Title: SAOUHSC_00426 (Lipoprotein) in Staphylococcus aureus

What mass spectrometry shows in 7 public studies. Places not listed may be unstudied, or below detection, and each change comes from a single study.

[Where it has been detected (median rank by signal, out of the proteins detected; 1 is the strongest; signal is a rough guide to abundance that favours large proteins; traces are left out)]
• cultured cells: no. 500 of 1500 (5 studies, 89 to 910)

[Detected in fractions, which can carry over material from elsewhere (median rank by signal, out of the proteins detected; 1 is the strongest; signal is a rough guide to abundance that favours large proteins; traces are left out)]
• cultured cells, culture medium: no. 120 of 590 (1 study)

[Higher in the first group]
• 3.13 µM I16 vs DMSO, stationary phase — Staphylococcus aureus NCTC 8325 cultures in stationary growth phase — 1.5-fold (n=3)

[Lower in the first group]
• sorafenib-resistant isolate (3rd) vs wild type — Staphylococcus aureus NCTC 8325 cells grown in B medium — 5.2-fold (n=4)
• ciprofloxacin-resistant vs ciprofloxacin-sensitive strain, both in TSB medium — ciprofloxacin-resistant Staphylococcus aureus (strain NCTC 8325 background) vs ciprofloxacin-sensitive Staphylococcus aureus (strain NCTC 8325 background) — 2-fold (n=3)
• monensin-resistant mutant 1 vs susceptible parent strain — Staphylococcus aureus USA300 JE2 strains grown in Mueller-Hinton broth — 1.8-fold (n=2)
• monensin-resistant mutant 2 vs susceptible parent strain — Staphylococcus aureus USA300 JE2 strains grown in Mueller-Hinton broth — 2.6-fold (n=2)
• monensin-resistant mutant 3 vs susceptible parent strain — Staphylococcus aureus USA300 JE2 strains grown in Mueller-Hinton broth — 2.3-fold (n=2)
• monensin-resistant mutant 4 vs susceptible parent strain — Staphylococcus aureus USA300 JE2 strains grown in Mueller-Hinton broth — 2.9-fold (n=2)